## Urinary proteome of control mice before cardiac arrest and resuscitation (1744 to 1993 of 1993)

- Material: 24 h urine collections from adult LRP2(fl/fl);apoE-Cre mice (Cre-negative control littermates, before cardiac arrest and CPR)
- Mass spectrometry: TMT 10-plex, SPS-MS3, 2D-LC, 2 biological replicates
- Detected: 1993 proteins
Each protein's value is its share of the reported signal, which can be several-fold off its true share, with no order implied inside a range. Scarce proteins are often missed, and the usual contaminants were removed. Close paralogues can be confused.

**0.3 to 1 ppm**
- Aacs
- Abcc2
- Acaa1a
- Acad10
- Acot13
- Acsl1
- Adcy1
- Ak4
- Capza2
- Ccl9
- Ccser2
- Cdc20
- Cdc37
- Cgn
- Chordc1
- Ciapin1
- Cox7a2
- Cpa2
- Cyp2j5
- Cyp51a1
- Dlk2
- Dnase1l3
- Dnase2b
- Dpyd
- Dpys
- Eif5
- Elf1
- Emilin2
- Eppk1
- Fbln7
- Fbp2
- Fus
- Gchfr
- Glb1l2
- Glyat
- Gmfg
- Gpd2
- Gstk1
- Gstp1
- Gyg1
- Hk1
- Hnrnpl
- Htra1
- Idua
- Iglc2
- Itih5
- Lamc2
- Lgalsl
- Lsp1
- Ly6h
- Manf
- Mat2a
- Matn3
- Mt4
- Ndufa2
- Ndufb10
- Ndufb7
- Ndufs3
- Ndufs7
- Negr1
- Nit1
- Otor
- Ig kappa chain V-II region 7S34.1 (P01630)
- Pcca
- Pdlim7
- Picalm
- Plaa
- Pmm2
- Ppp5c
- Purb
- Rab22a
- Rab35
- Rab5b
- Ran
- Rbmxl1
- Rnf181
- Rpl22
- Rpl35
- Rpl37a
- Rpl39
- Rps17
- Rps27a
- Rsu1
- RTRAF
- S100a4
- Slc25a10
- Slc35b4
- Slurp1
- Snx2
- Spata7
- Stard10
- Sumo1
- Tax1bp3
- Terb2
- Timd4
- Tmed9
- Tmem59
- Tnni2
- Tppp3
- Treml4
- Tsku
- Tsr2
- Txndc12
- Ube2m
- Ubxn4
- Ufd1
- Ufm1
- Ush1c
- Vapb
- Wdcp
- Wdr43
- Ywhah
- Zfand1

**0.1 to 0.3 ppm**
- Acot4
- Actr3
- Adam10
- Adam12
- Adamts2
- Adrm1
- Ahsa1
- Aimp1
- Ang4
- Anp32b
- Apmap
- Apoc4
- Arpc1b
- Atp2a2
- Bcl2l15
- Bzw1
- C1qbp
- Cd9
- Cdh4
- Col11a1
- Cope
- Csrp1
- Cul3
- Cyp4b1
- Cyrib
- Dcn
- Dera
- Dnajc3
- Dusp23
- Dusp3
- Dync1h1
- Efcab14
- Efhd2
- Eif2s2
- Eif3g
- Eif4g1
- Eps8l3
- Ethe1
- F7
- Fahd2a
- Fam107b
- Fam3a
- Fbxo25
- Fcn1
- Fzd6
- H2-K1
- Hnrnpd
- Hsd17b10
- Il2rg
- Inca1
- Inhbe
- Isca2
- Itgb1
- Kazald1
- Lep
- Loxl1
- Lyg1
- Mansc1
- Mccc1
- Msmb
- Mstn
- Mtx2
- Mvd
- Myof
- Ndufs5
- Necap2
- Nipsnap1
- Nmt1
- Nt5c
- Oxsr1
- Plac9
- Pm20d1
- Ppid
- Ppp1ca
- Ppp2ca
- Prap1
- Prg4
- Ptbp1
- Ptma
- Pxn
- Rab1b
- Rangap1
- Rbp1
- Rpe
- Rrm1
- Sacm1l
- Scin
- Sema4b
- Snrpa
- Spon1
- Spon2
- Srsf7
- St8sia1
- Stfa3
- Sypl1
- Tars1
- Tfpi
- Tnfaip8
- Tpd52l2
- Tpm4
- Tra2b
- Trap1
- Vill
- Vps35
- Wars1
- Zbtb8os

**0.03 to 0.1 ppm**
- Ahcyl1
- Ap2s1
- Art2a
- Ces1d
- Cops2
- Dynlrb1
- Fcer2
- Fkbp3
- Gprc5a
- Kctd12
- Klk1b4
- Kyat1
- Lzic
- Mgat2
- Mgat3
- Mocos
- Obscn
- Ig kappa chain V-III region PC 4050 (P01663)
- Pnliprp1
- Prg2
- Prss35
- Ptms
- Ren1
- Rpl17
- Rps5
- Scrn3
- Sh3bgrl2
- Tcaf3
- Tubb4b
- Ubl5
- Uso1